Title: ERFE (Erythroferrone), Homo sapiens

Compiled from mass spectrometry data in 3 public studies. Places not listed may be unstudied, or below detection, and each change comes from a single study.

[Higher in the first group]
late basophilic stage vs proerythroblast/early basophilic stage, in FACS-sorted erythroid cells from in vitro differentiation of human CD34+ hematopoietic stem and progenitor cells: 1.6-fold (n=4)
day 1 vs day 0 of neuronal differentiation, in H9 human embryonic stem cells differentiating into induced neurons by NGN2 induction: 4.8-fold (n=2)
day 2 vs day 0 of neuronal differentiation, in H9 human embryonic stem cells differentiating into induced neurons by NGN2 induction: 5.4-fold (n=2)
day 4 vs day 0 of neuronal differentiation, in H9 human embryonic stem cells differentiating into induced neurons by NGN2 induction: 2.1-fold (n=2)
day 6 vs day 0 of neuronal differentiation, in H9 human embryonic stem cells differentiating into induced neurons by NGN2 induction: 2.7-fold (n=2); this study has 3 more such comparisons

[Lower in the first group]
orthochromatic stage vs polychromatophilic stage, in FACS-sorted erythroid cells from in vitro differentiation of human CD34+ hematopoietic stem and progenitor cells: 1.9-fold (n=4)
hypoxia (1% O2, 24 h) vs normoxia (20% O2, 24 h), in primary proximal tubular epithelial cells cultured from human kidney: 1.4-fold (n=3)